Mtrf1 – Peptide chain release factor 1, mitochondrial in Mus musculus

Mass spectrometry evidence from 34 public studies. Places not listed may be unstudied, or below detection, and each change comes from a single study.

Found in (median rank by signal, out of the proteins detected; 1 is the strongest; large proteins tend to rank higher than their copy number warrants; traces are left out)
- embryonic cerebral cortex	#1500 of 5300 (1 study)
- gastruloids	#1500 of 5500 (1 study)
- heart left ventricle	#1900 of 4200 (1 study)
- BV-2 cells	#2900 of 8100 (1 study)
- right ventricle	#2500 of 5100 (1 study)
- cardiomyocytes	#2700 of 5800 (2 studies, 2400 to 3000)
- heart	#2800 of 5100 (2 studies, 1700 to 3900)
- left ventricle	#2800 of 4900 (1 study)
- embryonic stem cells	#3300 of 5400 (4 studies, 1500 to 4600)
- right atrium	#3700 of 5500 (1 study)
- IMG microglial cells	#4500 of 7700 (2 studies, 4400 to 4500)
- liver	#4400 of 7300 (4 studies, 2900 to 7100)
- cerebral cortex	#4100 of 6300 (1 study)
- striatum	#5100 of 8800 (1 study)
- brown adipose tissue	#5000 of 7900 (1 study)
- hepatocytes	#5000 of 7700 (2 studies, 4800 to 5200)
- hippocampus	#5300 of 8400 (1 study)
- kidney	#5600 of 9200 (2 studies, 4200 to 7100)
- primary neurons	#6200 of 9200 (1 study)

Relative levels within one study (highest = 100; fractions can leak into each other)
- right ventricle 100, left ventricle 85, left atrium 33, right atrium 27

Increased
- primary CD4+ T cells from mice transduced with an empty vector; CD3/CD28 activation for 48 h vs non-stimulated, empty vector: 1.9× (n=4)
- liver of mice; liver-specific Lonp1 knockout vs wild type: 2.4× (n=3)
- allograft tumors of mouse melanoma cells grown in C57BL/6 mice; Ndufs4 knockout vs non-targeting control: 1.5× (n=4)
- subcutaneous white adipose tissue of male C57BL/6J mice; cold (5 °C) vs thermoneutral (30 °C), 3 weeks: 1.7× (n=5)

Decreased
- B cells purified from lymph nodes of adult C57BL/6 mice; anti-CD40 (40 h) vs naive: 13× (n=3)
- mouse CCE embryonic stem cells; Lsd1 knockout vs wild type: 1.3× (n=4)

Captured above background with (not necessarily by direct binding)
- streptavidin pull-downs of biotinylated proteins from cortex of adult mice with astrocyte-specific AAV expression; astrocyte TurboID pull-down vs tdTomato control pull-down, both PBS-injected: quantified only in TurboID PBS (n=3)
- streptavidin pull-downs of biotinylated proteins from cortex of adult mice with astrocyte-specific AAV expression; astrocyte TurboID pull-down vs tdTomato control pull-down, both LPS-injected: quantified only in TurboID LPS (n=3)
- streptavidin pull-downs of TurboID-biotinylated proteins from mouse N2a neuroblastoma cells stably expressing TurboID, labelled with 50 µM biotin for 30 min; BIN1 isoform 1-TurboID vs cytosolic TurboID proximity labeling: 16× (n=3)

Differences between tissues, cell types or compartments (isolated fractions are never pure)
- heart tissue of mice; left atrium vs left ventricle: 2.6× lower (n=3)
- heart tissue of mice; right atrium vs right ventricle: 3× lower (n=3)